## rab-33 (Ras-related protein Rab-33) in Caenorhabditis elegans

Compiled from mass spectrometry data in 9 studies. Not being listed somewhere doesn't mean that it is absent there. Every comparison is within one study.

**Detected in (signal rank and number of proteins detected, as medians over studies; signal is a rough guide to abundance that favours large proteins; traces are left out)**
  whole organism	rank 2300 of 5300 (1 study)
  young adult	rank 2900 of 5200 (2 studies, 2700 to 3200)
  L4 larva	rank 3400 of 6000 (1 study)
  whole body	rank 3600 of 5700 (2 studies, 3400 to 3800)
  whole animal	rank 3600 of 5500 (2 studies, 3200 to 3900)

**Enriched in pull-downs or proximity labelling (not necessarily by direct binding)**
  streptavidin pull-downs of biotinylated proteins from whole L4/young adult Caenorhabditis elegans MP3 strain; SUTU-7::TurboID pull-down vs SEC-61.B TurboID control: 3.2× (n=3)
  streptavidin pull-downs of biotinylated proteins from whole L4/young adult Caenorhabditis elegans MP3 strain; SUTU-7::TurboID pull-down in maco-1 mutant vs SEC-61.B TurboID control: 3× (n=3)